# Dexamethasone effects on LPS-stimulated mouse bone marrow-derived macrophages

Mouse bone marrow-derived macrophages were stimulated with bacterial lipopolysaccharide (LPS) in the presence of the glucocorticoid dexamethasone and compared with cells given LPS alone. Glucocorticoids act through the glucocorticoid receptor to repress many inflammatory genes, which underlies their use as anti-inflammatory drugs.

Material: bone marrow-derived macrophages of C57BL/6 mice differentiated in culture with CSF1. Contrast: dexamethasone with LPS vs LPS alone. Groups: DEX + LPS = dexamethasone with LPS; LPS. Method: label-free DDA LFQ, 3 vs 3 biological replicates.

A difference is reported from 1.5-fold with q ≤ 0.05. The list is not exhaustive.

Of 2789 proteins tested, 1 was higher and 7 lower in “DEX + LPS” than in “LPS”.

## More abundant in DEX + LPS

| gene | fold | same direction in |
| --- | --- | --- |
| Pstpip2 | 2.9-fold | 3/3 |

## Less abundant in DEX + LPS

| gene name | fold | same direction in |
| --- | --- | --- |
| Il1rn | 4.9-fold | 3/3 |
| Junb | 2.9-fold | 3/3 |
| Nos2 | 2.9-fold | 3/3 |
| Iigp1 | 2.8-fold | 3/3 |
| Cd69 | 2.4-fold | 3/3 |
| Tgtp1/Tgtp2 | 2.4-fold | 3/3 |
| Cmpk2 | 1.8-fold | 3/3 |

The decreases are LPS-induced proteins, among them IL-1 receptor antagonist, inducible NO synthase, JunB, CD69 and the interferon-inducible GTPases Iigp1 and Tgtp1/2. PSTPIP2, an adaptor that restrains inflammatory signalling in myeloid cells, rises.